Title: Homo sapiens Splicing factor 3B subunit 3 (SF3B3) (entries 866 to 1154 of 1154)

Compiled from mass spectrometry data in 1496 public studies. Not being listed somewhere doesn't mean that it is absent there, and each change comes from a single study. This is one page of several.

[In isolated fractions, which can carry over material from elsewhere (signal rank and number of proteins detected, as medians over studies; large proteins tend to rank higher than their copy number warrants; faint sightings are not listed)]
- Jurkat cells, nucleus	no. 120 of 1900 (1 study)
- HEK293 cells, Sarkosyl-soluble fraction	no. 170 of 3300 (1 study)
- kidney organoids, cellular fraction	no. 180 of 4100 (1 study)
- U2OS cells, nucleus	no. 140 of 2300 (2 studies)
- cancer-associated fibroblasts, culture medium	no. 190 of 4100 (1 study)
- kidney organoids, extracellular matrix	no. 180 of 3500 (1 study)
- HNSCC cell lines, culture medium	no. 160 of 3000 (1 study)
- MCF-7 cells, extracellular vesicles	no. 140 of 2100 (3 studies, 75 to 160)
- C-33 A cells, cytoplasm	no. 150 of 2300 (1 study)
- H522 cells, culture medium	no. 110 of 1300 (1 study)
- REH cells, nucleus	no. 120 of 1400 (1 study)
- THP-1 cells, culture medium	no. 140 of 2000 (1 study)
- HEK293 cells, nucleus	no. 120 of 1200 (1 study)
- Jurkat cells, extracellular vesicles	no. 190 of 3100 (2 studies, 97 to 280)
- BEAS-2B cells, nucleus	no. 200 of 3600 (1 study)
- HEK293T cells, FUS droplets	no. 170 of 2400 (1 study)
- NCI-H358 cells in decellularized lung scaffold, extracellular matrix extract (Homo sapiens with Rattus norvegicus)	no. 190 of 3000 (1 study)
- HEK293 cells, nucleoplasm	no. 220 of 3700 (2 studies, 140 to 290)
- K562 cells, NP-40-soluble fraction	no. 260 of 5400 (1 study)
- H1650 cells, culture medium	no. 100 of 730 (1 study)
- angular gyrus, sarkosyl-insoluble fraction	no. 350 of 7500 (1 study)
- MDA-MB-468 cells, culture medium	no. 210 of 2400 (1 study)
- HEK293 cells, exported nanoparticle-condensate complexes	no. 210 of 2500 (1 study)
- fetal cortex cerebroids, cellular CHAPS-soluble fraction	no. 220 of 2700 (1 study)
- fetal cortex cerebroids, soluble ECM fraction	no. 230 of 2800 (1 study)
- SU-DHL-5 cells, chromatin	no. 250 of 3400 (1 study)
- Huh7 cells, culture medium	no. 160 of 1400 (1 study)
- A549 cells, nucleus	no. 180 of 1500 (1 study)
- naive pluripotent stem cells, chromatin	no. 340 of 5600 (1 study)
- AGS cells, extracellular vesicles	no. 180 of 1400 (1 study)
- HEK293 cells, soluble fraction	no. 310 of 4300 (1 study)
- 1411H cells, culture medium	no. 150 of 990 (1 study)
- MEG-01 cells, secretome	no. 230 of 2300 (1 study)
- rhabdomyosarcoma cells, membranes	no. 330 of 4500 (1 study)
- MHCCLM3 cells, extracellular vesicles	no. 190 of 1500 (1 study)
- NCI-H358 tumoroids, extracellular matrix extract	no. 250 of 2500 (1 study)
- HEK293T cells, culture medium	no. 200 of 1600 (1 study)
- glioblastoma cells, culture medium	no. 240 of 2300 (2 studies, 130 to 360)
- BLaER1 cells, chromatin	no. 350 of 4800 (1 study)
- HaCaT cells, culture medium	no. 170 of 1100 (1 study)
- H1975 cells, culture medium	no. 180 of 1200 (1 study)
- MHCC97L cells, extracellular vesicles	no. 200 of 1500 (1 study)
- myotubes, culture medium	no. 270 of 2500 (1 study)
- LoVo cells, extracellular vesicles	no. 240 of 2000 (1 study)
- Huh7 cells, cytoplasm	no. 410 of 5700 (1 study)
- MT-2 cells, culture medium (Homo sapiens with human T-lymphotropic virus 1)	no. 160 of 830 (1 study)
- MDS-L cells, nucleus	no. 270 of 2400 (1 study)
- HD-MB03 cells, nucleus	no. 260 of 2200 (1 study)
- HEK293F cells, cytoplasm	no. 430 of 5700 (1 study)
- HEK293 cells, cytosol	no. 340 of 3500 (1 study)
- HCT116 cells, extracellular vesicles	no. 240 of 1800 (1 study)
- LNCaP cells, extracellular vesicles	no. 360 of 3800 (1 study)
- MDA-MB-231 cells, nucleus	no. 390 of 4600 (1 study)
- HCT116 cells, cytoplasm	no. 330 of 3200 (1 study)
- HEK293 cells, polysome fractions 9-10	no. 310 of 2900 (1 study)
- brain microvessels, microvessels	no. 240 of 1600 (1 study)
- iPSC-derived cardiac fibroblast matrix, decellularized extracellular matrix	no. 440 of 5700 (1 study)
- AGS cells, extracellular vesicles (Homo sapiens with Helicobacter pylori)	no. 230 of 1600 (1 study)
- HIPEC cells, extracellular vesicles (Homo sapiens with Human betaherpesvirus 5)	no. 280 of 2300 (1 study)
- SW1573 cells, culture medium	no. 190 of 970 (1 study)
- H69AR cells, membranes	no. 170 of 830 (1 study)
- retina, lysis buffer extract	no. 400 of 4400 (1 study)
- KM12L4a cells, culture medium	no. 320 of 2700 (1 study)
- coronary artery endothelial cells, nucleus	no. 210 of 1200 (1 study)
- PC-3 cells, membranes	no. 420 of 4600 (1 study)
- IMR-90 cells, insoluble fraction	no. 530 of 7300 (1 study)
- MDA-MB-231 cells, sheddome supernatant	no. 280 of 2100 (1 study)
- HEK293 cells, culture medium	no. 280 of 1900 (2 studies, 130 to 430)
- breast cancer bone metastatic cells, Dact1 condensates	no. 210 of 1100 (1 study)
- SW480 cells, extracellular vesicles	no. 290 of 2000 (1 study)
- ARH-77 cells, cell surface	no. 330 of 2500 (1 study)
- HIPEC cells, extracellular vesicles	no. 310 of 2200 (1 study)
- MIA PaCa-2 cells, membranes	no. 320 of 2300 (1 study)
- HEK293T cells, extracellular vesicles	no. 310 of 2100 (3 studies, 280 to 540)
- brain microvascular endothelial cells, extracellular vesicles	no. 270 of 1500 (3 studies, 240 to 380)
- MIA PaCa-2 cells, culture medium	no. 350 of 2600 (2 studies, 300 to 410)
- cerebral cortex, microvessels	no. 540 of 6100 (1 study)
- HBEC34-KT cells, culture medium	no. 500 of 5000 (1 study)
- LoVo cells, culture medium	no. 320 of 2100 (1 study)
- A431 cells, culture medium	no. 240 of 1100 (1 study)
- HT-29 cells, culture medium	no. 330 of 2200 (1 study)
- Expi293F cells, extracellular vesicles	no. 380 of 2900 (1 study)
- Caco-2 cells, culture medium	no. 330 of 2200 (1 study)
- HL-60 cells, nucleus	no. 290 of 1600 (2 studies, 30 to 540)
- AC16 cells, extracellular vesicles	no. 330 of 2000 (1 study)
- RKO cells, culture medium	no. 340 of 2200 (1 study)
- BV-173 cells, cell surface	no. 380 of 2500 (1 study)
- KE-37 cells, centrosomes	no. 420 of 3000 (1 study)
- LS1034 cells, culture medium	no. 580 of 5700 (1 study)
- K562 cells, extracellular vesicles	no. 320 of 1700 (2 studies)
- HCT116 cells, culture medium	no. 380 of 2400 (2 studies, 320 to 440)
- COLO 205 cells, extracellular vesicles	no. 360 of 2100 (1 study)
- RPMI 8226 cells, cell surface	no. 430 of 2900 (2 studies, 340 to 520)
- COLO 205 cells, culture medium	no. 400 of 2200 (1 study)
- A549 cells, culture medium	no. 460 of 2900 (2 studies, 260 to 670)
- EBV B lymphoblastoid cells, cell surface	no. 450 of 2700 (1 study)
- HT-29 cells, extracellular vesicles	no. 420 of 2300 (1 study)
- MIHA cells, extracellular vesicles	no. 370 of 1800 (1 study)
- KG-1a cells, SMA-resistant membranes	no. 450 of 2700 (1 study)
- breast fibroblasts, extracellular vesicles	no. 380 of 1900 (1 study)
- HPDE cells, culture medium	no. 400 of 2000 (1 study)
- IMR-90 cells, soluble fraction	no. 760 of 7100 (1 study)
- engineered vascular tissue, ECM-enriched extract (guanidine)	no. 820 of 7800 (1 study)
- L363 cells, cell surface	no. 500 of 3000 (1 study)
- MDA-MB-231 cells, culture medium	no. 500 of 2800 (2 studies, 210 to 780)
- SiHa cells, cytoplasm	no. 430 of 2200 (1 study)
- KOPN-8 cells, cell surface	no. 440 of 2100 (1 study)
- JEG-3 cells, extracellular vesicles (Homo sapiens with Zika virus)	no. 380 of 1600 (1 study)
- NGP cells, plasma membrane	no. 700 of 5500 (1 study)
- retina, RIPA buffer extract	no. 650 of 4600 (1 study)
- H2228 cells, culture medium	no. 350 of 1300 (1 study)
- HEK293 cells, polysome fractions 11-20	no. 460 of 2300 (1 study)
- RS4;11 cells, cell surface	no. 500 of 2600 (1 study)
- 3D bone model, culture medium	no. 470 of 2300 (1 study)
- brain microvascular endothelial cells, culture medium	no. 410 of 1700 (1 study)
- HCT116 cells, mitochondria	no. 520 of 2700 (1 study)
- PANC-1 cells, culture medium	no. 480 of 2200 (2 studies, 330 to 640)
- LAPC-4 cells, extracellular vesicles	no. 770 of 5600 (1 study)
- MDA-MB-231 cells, extracellular vesicles	no. 430 of 1800 (1 study)
- brain microvascular endothelial cells, extracellular vesicles (Homo sapiens with Escherichia coli)	no. 360 of 1200 (1 study)
- OE21 cells, culture medium	no. 360 of 1200 (1 study)
- virions (Zaire ebolavirus with Homo sapiens)	no. 600 of 3300 (1 study)
- SW480 cells, culture medium	no. 630 of 3700 (2 studies, 360 to 910)
- HCT116 cells, membranes	no. 590 of 3100 (2 studies, 280 to 900)
- fibroblasts, cytosol	no. 830 of 6100 (1 study)
- HS-5 cells, culture medium	no. 470 of 1900 (1 study)
- breast cancer cell lines, culture medium	no. 410 of 1500 (1 study)
- fibroblasts, cytosol (Homo sapiens with Murine respirovirus)	no. 840 of 5900 (1 study)
- AMO-1 cells, cell surface	no. 560 of 2600 (3 studies, 280 to 600)
- liver, low-speed pellet	no. 650 of 3600 (1 study)
- U937 cells, culture medium	no. 500 of 2100 (1 study)
- SUP-B15 cells, cell surface	no. 530 of 2300 (1 study)
- primary NK cells, extracellular vesicles	no. 460 of 1700 (1 study)
- HL-60 cells, SMA-resistant membranes	no. 410 of 1400 (1 study)
- SH-SY5Y cells, extracellular neuromelanin-like granules	no. 480 of 1900 (1 study)
- hippocampus, lysis buffer extract	no. 730 of 4300 (1 study)
- REH cells, cell surface	no. 540 of 2300 (1 study)
- glioblastoma cells, mitochondria-associated membranes	no. 990 of 7500 (1 study)
- ASC52telo cells, extracellular vesicles	no. 700 of 3700 (1 study)
- K562 cells, lysosomal insoluble fraction	no. 700 of 3600 (1 study)
- A549 cells, early endosomes (Homo sapiens with Influenza A virus)	no. 1000 of 7400 (1 study)
- Caco-2 cells, extracellular vesicles	no. 480 of 1700 (1 study)
- iPSC-derived astrocytes, culture medium	no. 660 of 3100 (1 study)
- fibroblasts, organelles	no. 960 of 6700 (1 study)
- engineered vascular tissue, soluble extract	no. 1100 of 8100 (1 study)
- BEL-1 cells, cell surface	no. 580 of 2300 (1 study)
- pancreatic ductal adenocarcinoma cells, secretome	no. 680 of 3100 (1 study)
- HEK293F cells, cytosol	no. 690 of 2900 (1 study)
- HUVEC, culture medium	no. 710 of 3100 (1 study)
- hippocampus, RIPA buffer extract	no. 830 of 4200 (1 study)
- iPSC-derived cortical neurons, insoluble fraction	no. 750 of 3200 (1 study)
- 16HBE14o- cells, microvesicles	no. 810 of 3800 (1 study)
- WI-26 fibroblasts, culture medium	no. 590 of 2000 (1 study)
- fibroblasts, mitochondria	no. 650 of 2300 (1 study)
- HEK293 cells, mitochondria	no. 1100 of 6900 (3 studies, 1000 to 1900)
- SH-SY5Y cells, cell surface	no. 650 of 2300 (1 study)
- Man-13 embryonic stem cells, culture medium	no. 660 of 2300 (1 study)
- TOM-1 cells, cell surface	no. 670 of 2300 (1 study)
- HEK293T cells, lysosomes	no. 740 of 2700 (1 study)
- A549 cells, late endosomes (Homo sapiens with Influenza A virus)	no. 1200 of 7200 (1 study)
- vascular smooth muscle cells, extracellular vesicles	no. 910 of 3900 (1 study)
- angular gyrus, Sarkosyl-soluble fraction	no. 950 of 4000 (1 study)
- MOLM-14 cells, extracellular vesicles	no. 820 of 2800 (1 study)
- fibroblasts, organelles (Homo sapiens with Murine respirovirus)	no. 1300 of 6700 (1 study)
- BEAS-2B cells, cytoplasm	no. 970 of 3800 (1 study)
- H1299 cells, nuclear inclusions	no. 980 of 3300 (1 study)
- NLF cells, plasma membrane	no. 1300 of 4300 (1 study)

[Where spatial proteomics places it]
- nucleus	U2OS cells, NCI-H727 cells, liver, HEK293 cells, SGBS adipocytes, SGBS preadipocytes, THP-1 cells, iNeurons, HCT116 cells, CFBE41o- cells

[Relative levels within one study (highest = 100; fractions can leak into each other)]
- BV-173 cells cell surface 100, EBV B lymphoblastoid cells cell surface 99, RS4;11 cells cell surface 85, REH cells cell surface 75, down to SEM cells cell surface 46
- induced pluripotent stem cells 100, iPSC-derived endothelial cells 42, HUVEC 34
- fractions of trophectoderm stem cells: whole 100, nanovesicles 16, extracellular vesicles 2
- stromal vascular fraction 100, white adipose tissue 51, adipocytes 30
- SW1990 cells 100, AsPC-1 cells 86, MIA PaCa-2 cells 75, Panc 10.05 cells 71, down to PANC-1 cells 40
- astrocytes membranes 100, GIN28 cells membranes 62, GIN31 cells membranes 39, GIN8 cells membranes 37
- PANC-1 cells 100, PANC-1 and stellate cell co-culture 92, pancreatic stellate cells 20
- fractions of neural stem cells: nucleus 100, whole 47, cytosol 44
- fractions of HEK293T cells: microsomes 100, whole 63, REEP5-positive ER membrane vesicles 49
- fractions of HEK293T cells: microsomes 100, whole 51, SEC61b-positive ER membrane vesicles 48

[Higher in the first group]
- sorted CD14++CD16- classical blood monocytes of adults; ARDS vs healthy control: 1.5× (n=4)
- extracellular vesicles released by primary human brain microvascular endothelial cells grown in culture; 100 µM morphine (24 h) vs untreated: 1.5× (n=3)
- extracellular vesicles isolated from the interstitium of human colon tissue; colon tumour vs non-tumour mucosa: 2.1× (n=10)
- frontal cortex tissue homogenates from human donors; cerebral amyloid angiopathy vs non-demented controls (Braak 0-3): 1.6× (n=5)
- human HEK293T cells; cysteine-free medium vs complete medium (24 h): 1.6× (n=4)
- human HEK293T cells; MG132 vs DMSO in cysteine-free medium: 2.5× (n=4)
- human HEK293T cells; MLN4924 vs DMSO in cysteine-free medium: 1.9× (n=4)
- human induced pluripotent stem cells 201B7 vs human dermal fibroblasts HDF1388 in culture; iPSC 201B7 vs parental dermal fibroblasts: 1.7× (n=3)
- infrarenal abdominal aorta tissue from human adults; aneurysm tissue without thrombus vs control aorta: 3.3× (n=5)
- small extracellular vesicles from the supernatant of human iPSC-derived astrocytes; JC polyomavirus infection (day 21) vs mock infection: 8.5× (n=4)
- small extracellular vesicles from the supernatant of human iPSC-derived astrocytes; JC polyomavirus infection (day 28) vs mock infection: 17× (n=4)
- small extracellular vesicles from the supernatant of human iPSC-derived astrocytes; TNFα and IL-1β stimulation (14 days) vs unstimulated: 2.2× (n=5)
- human iPSC-derived cardiomyocytes; day 60 vs day 5 of maturation, wild type: 15× (n=3)
- human K029A melanoma cells; chronic BRAF-inhibitor resistant vs parental, both DMSO-treated: 1.3× (n=3)
- formalin-fixed paraffin-embedded kidney transplant biopsies from patients; polyomavirus BK nephropathy vs stable graft function control: quantified only in BK nephropathy (n=5, technical repeats)
- liver tissue from patients with hepatocellular carcinoma; hepatocellular carcinoma tumor vs adjacent non-tumor tissue: 1.9× (n=124)
- liver tissue of hepatocellular carcinoma patients; hepatocellular carcinoma tumor vs matched adjacent non-tumor tissue: 1.5× (n=8)
- human MCF-7 breast cancer cells FACS-sorted from 3D spheroids; co-culture with neural progenitor cells vs spheroids alone: 1.4× (n=4)
- primary human myotubes differentiated in culture from skeletal muscle myoblasts in serum-free medium; day 10 vs day 1 of differentiation, with IGF1: 1.7× (n=4)
- formalin-fixed paraffin-embedded pancreas tissue from people; acinar cell carcinoma vs normal: 1.5× (n=9)
- formalin-fixed paraffin-embedded pancreas tissue from people; pancreatoblastoma vs normal: 2× (n=9)
- human SKBR3 cells; 10-fold excess cysteine vs complete medium (24 h): 1.5× (n=3)
- full-thickness skin biopsies from leg wounds of healthy older adults; 2 days after wounding vs 1 day after wounding: 1.3× (n=14)
- full-thickness skin biopsies from leg wounds of healthy older adults; 7 days after wounding vs 1 day after wounding: 1.5× (n=14)
- human SW620 colorectal adenocarcinoma cells; Pladienolide B (1.5 nM, 48 h) vs untreated: 1.3× (n=3)
- laser-microdissected grey matter of temporal cortex from human post-mortem brain; semantic dementia vs non-demented controls: 1.9× (n=22)
- culture supernatant of human THP-1 cells; TNF plus cycloheximide (24 h) vs before treatment: 2.4× (n=4)
- culture supernatant of human U937 cells; TNF plus Smac mimetic plus IDN-6556 (7 h) vs untreated: 1.7× (n=4)

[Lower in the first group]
- human BT-549 breast cancer cells vs human MCF-10A breast epithelial cells; BT-549 triple-negative breast cancer cells vs non-tumorigenic MCF-10A cells: 1.7× (n=9)
- human cerebral organoids derived from stem cells; day 120 vs day 0 of differentiation: 1.4× (n=4)
- 10-week cortical organoids differentiated from human induced pluripotent stem cells vs human induced pluripotent stem cells (UCLiOO017-A-1 line); cortical organoids (BrainPhys medium) vs undifferentiated iPSCs: 2.1× (n=3)
- human neocortex-derived neuroepithelial stem cell cultures; 90 days of differentiation vs undifferentiated stem cells: 1.7× (n=3)
- conditioned medium of human DiFi colorectal cancer cells; 3D bioreactor vs 2D plate culture, supermeres: 4.6× (n=3)
- human induced pluripotent stem cells undergoing hepatogenic differentiation; day 12 of hepatogenic differentiation vs day 0 undifferentiated: 2× (n=4)
- human induced pluripotent stem cells undergoing hepatogenic differentiation; day 12 of HC3X differentiation vs day 0 undifferentiated: 2.8× (n=4)
- human induced pluripotent stem cells undergoing hepatogenic differentiation; day 20 of HC3X differentiation vs day 0 undifferentiated: 3× (n=4)
- human HT-29 colorectal adenocarcinoma cells; 25 µM mitragynine (24 h) vs DMSO vehicle: 1.9× (n=5)
- human HT-29 colorectal adenocarcinoma cells; 50 µM mitragynine (24 h) vs DMSO vehicle: 2× (n=5)
- human hTERT RPE-1 retinal pigment epithelial cells; ionizing radiation-induced senescence vs proliferating cells: 2.1× (n=4)
- human hiPSC-derived Ngn2-induced neurons vs human hiPSCs; Ngn2-induced neurons (18 days) vs hiPSCs: 2.1× (n=2)
- H9 human embryonic stem cells differentiating into induced neurons by NGN2 induction; day 1 vs day 0 of neuronal differentiation: 1.3× (n=2)
- H9 human embryonic stem cells differentiating into induced neurons by NGN2 induction; day 2 vs day 0 of neuronal differentiation: 1.4× (n=2)
- human iPSC-derived NGN2-induced glial-free excitatory neurons (igNeurons) differentiated from iPSCs; 9 days of differentiation vs undifferentiated iPSCs: 1.7× (n=3)
- human iPSC-derived NGN2-induced glial-free excitatory neurons (igNeurons) differentiated from iPSCs; day 40 neurons vs undifferentiated iPSCs: 5.1× (n=3)
- human iPSC-derived cells carrying doxycycline-inducible NGN2, cultured feeder-free; day 7 of neuronal induction vs undifferentiated iPSCs: 1.6× (n=3)
- human iPSC-derived cells carrying doxycycline-inducible NGN2, cultured feeder-free; day 14 of neuronal induction vs undifferentiated iPSCs: 1.8× (n=3)
- human iPSC-derived endothelial cells vs human induced pluripotent stem cells; iPSC-derived endothelial cells (day 21) vs undifferentiated iPSCs: 2× (n=3)
- human induced pluripotent stem cells differentiated into keratinocytes in culture; day 17 of differentiation vs day 0: 1.6× (n=5)
- human KOLF2.1J iPSCs differentiated into neurons in culture; day 14 of neuronal differentiation vs undifferentiated iPSCs: 1.8× (n=5)
- human KOLF2.1J iPSCs differentiated into neurons in culture; day 21 of neuronal differentiation vs undifferentiated iPSCs: 2× (n=5)
- human KOLF2.1J iPSCs differentiated into neurons in culture; day 28 of neuronal differentiation vs undifferentiated iPSCs: 2.4× (n=5)
- human Ff-I01 iPSCs differentiated into hepatocyte-like cells in 2D culture; day 17 of differentiation vs day 0 iPSCs: 1.3× (n=2)
- human Ff-I01 iPSCs differentiated into hepatocyte-like cells in 2D culture; day 21 of differentiation vs day 0 iPSCs: 1.8× (n=3)
- human jejunal enteroids derived from adult stem cells; apical-out suspension culture vs Matrigel culture, both in differentiation medium for 6 days: 1.5× (n=4)
- lysosomes isolated by Lyso-IP from human K562 CRISPRi cells (total lysosomal extract); MYLIP knockdown vs non-targeting control: 1.4× (n=3)
- lysosomes isolated by Lyso-IP from human K562 CRISPRi cells (total lysosomal extract); ATP6V1E1 knockdown vs non-targeting control: 1.9× (n=3)
- monocyte-derived myeloid cells from healthy human blood donors vs monocytes from healthy human blood donors; M1 macrophages vs monocytes: 1.6× (n=3)
- monocyte-derived myeloid cells from healthy human blood donors vs monocytes from healthy human blood donors; M2 macrophages vs monocytes: 1.7× (n=3)
- human MDA-MB-231 breast cancer cells; palbociclib (7 days) vs DMSO, in serum-containing medium: 1.8× (n=2)
- human MDA-MB-231 breast cancer cells; palbociclib (7 days) vs DMSO, serum-free medium for the last 24 h: 1.7× (n=3)
- serum-free culture medium of human MDA-MB-231 breast cancer cells; palbociclib (7 days) vs DMSO: 1.5× (n=3)
- human MDA-MB-231 breast cancer cells vs human MCF-10A breast epithelial cells; MDA-MB-231 triple-negative breast cancer cells vs non-tumorigenic MCF-10A cells: 1.8× (n=9)
- human OV231 ovarian cancer cells; wheldone (1 µM, 24 h) vs DMSO: 1.5× (n=3)
- human ReNcell neural stem cells differentiated into neurons; day 3 vs day 0 of neuronal induction, 2D culture: 1.3× (n=2)
- human ReNcell neural stem cells differentiated into neurons; day 8 vs day 0 of neuronal induction, 2D culture: 1.6× (n=2)
- human ReNcell neural stem cells differentiated into neurons; day 18 vs day 0 of neuronal induction, 2D culture: 1.7× (n=2)
- human ReNcell neural stem cells differentiated into neurons; day 8 vs day 0 of neuronal induction, 3D culture: 1.4× (n=2)
- human ReNcell neural stem cells differentiated into neurons; day 18 vs day 0 of neuronal induction, 3D culture: 1.8× (n=2)
- human SH-SY5Y neuroblastoma cells; differentiation for 10 days vs undifferentiated, wild type: 1.6× (n=3)
- formalin-fixed paraffin-embedded testis biopsies from men with azoospermia; Sertoli cell only syndrome vs obstructive azoospermia with normal spermatogenesis: 1.9× (n=9)
- human U251 glioblastoma cells under continuous temozolomide treatment; temozolomide for 6 days vs untreated: 1.6× (n=5)
- human U251 glioblastoma cells under continuous temozolomide treatment; temozolomide for 10 days vs untreated: 1.5× (n=5)
- human WI-38 fibroblast cells; aging vs control: 1.9×

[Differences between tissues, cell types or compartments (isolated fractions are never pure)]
- Homo sapiens; embryonal carcinoma cells vs foreskin fibroblasts: 1.9× higher (n=3)
- Homo sapiens; primary adipocytes vs stromal vascular fraction: 3.4× lower (n=7)
- Homo sapiens; blood outgrowth endothelial cells vs umbilical vein endothelial cells, both untreated: 1.6× lower (n=3)
- Homo sapiens CD4+ T cells; nucleus vs cytosol, resting cells: 3.6× higher (n=3)
- cortical brain tissue of healthy adult humans; isolated cerebral vessels vs bulk cortical tissue: 6× higher (n=4)
- Homo sapiens cultured cells; nucleus vs cytoplasm in mock-infected cells: 9.9× higher (n=4)
- conditioned medium of human DiFi colorectal cancer cells; supermeres vs extracellular vesicle pellet, 3D culture: 3.9× lower (n=3)
- Homo sapiens; embryonic stem cells vs foreskin fibroblasts: 1.7× higher (n=3)
- laser-capture microdissected formalin-fixed lung tissue from humans; epithelium overlying fibroblastic foci vs IPF alveoli: 1.9× higher (n=11)
- laser-capture microdissected formalin-fixed lung tissue from humans; fibroblastic foci vs IPF alveoli: 1.6× lower (n=12)
- Homo sapiens; foreskin fibroblasts vs H9 embryonic stem cells: 1.4× lower (n=3)
- Homo sapiens; foreskin fibroblasts vs HS980 embryonic stem cells: 1.4× lower (n=3)
- Homo sapiens foreskin fibroblasts; nuclear vs cytoplasmic fraction, mock-infected: 26× higher (n=3)
- Homo sapiens HEK293F cells; nuclear fraction vs cytoplasmic fraction: 10× higher (n=4)
- human HEK293T cells expressing cleavable epitope-tagged REEP5; microsomes vs cell lysate: 1.5× higher (n=3)
- human HEK293T cells expressing cleavable epitope-tagged SEC61b; microsomes vs cell lysate: 1.9× higher (n=3)
- Homo sapiens; Huh-7 Lunet hepatoma cells vs HEK293 cells: 1.6× lower (n=4)
- Homo sapiens; HUVECs vs iPSCs: 2.5× lower (n=3)
- Homo sapiens iPSC-derived cortical neurons; neurites vs somata, wild-type ZNF804A: 2.1× lower (n=5)
- sorted cells of the IDH1-mutant astrocytoma-derived line LGG275 after growth factor withdrawal; CD44-negative GLAST-negative oligodendrocyte-like cells vs CD44-positive GLAST-positive astrocyte-like cells: 1.7× higher (n=3)
- Homo sapiens; low-density vs normal-density neutrophils, both from G-CSF-treated donors: 1.6× higher (n=6)
- Homo sapiens; low-density vs normal-density neutrophils, both after surgery: 2.2× higher (n=4)
- extracellular vesicles from human MDA-MB-231 breast cancer cells; MoVes vs small EVs: 1.6× lower (n=3)
- human neural stem cells; nucleus vs whole cell input: 2.1× higher (n=4)
- human neural stem cells; nucleus vs cytosol: 2.3× higher (n=4)
- Homo sapiens; stroma vs tumor epithelium: 2.5× lower (n=15)
- Homo sapiens; PC3 vs 22RV1 cells, both vehicle controls in full medium: 2.7× higher (n=2)
- Homo sapiens; RKO cells vs iPSCs: 1.5× higher (n=3)
- human SW480 colorectal cancer cells; small extracellular vesicles vs cell lysate: 190× lower (n=3)
- human SW480 colorectal cancer cells; large extracellular vesicles vs cell lysate: 100× lower (n=3)
- human SW480 colorectal cancer cells; small membrane-bound remnants vs cell lysate: 9.5× lower (n=3)
- human SW620 colorectal cancer cells; small extracellular vesicles vs cell lysate: 130× lower (n=3)
- human SW620 colorectal cancer cells; large extracellular vesicles vs cell lysate: 18× lower (n=3)
- human SW620 colorectal cancer cells; small membrane-bound remnants vs cell lysate: 2.8× lower (n=3)
- Homo sapiens trophectoderm stem cells; extracellular vesicles vs whole cell lysate: 38× lower (n=6)
- Homo sapiens; whole adipose tissue vs stromal vascular fraction: 1.9× lower (n=7)

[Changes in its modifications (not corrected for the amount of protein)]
- T1200 phosphorylation (Q15393): human retinal pigment epithelial cells; okadaic acid vs untreated: 1.3× lower (n=3)
- T1200 phosphorylation (Q15393): human RPE1 epithelial cells; DYRK1B-SFB overexpression (doxycycline, 36 h) vs DYRK1B control line: 1.8× lower (n=2)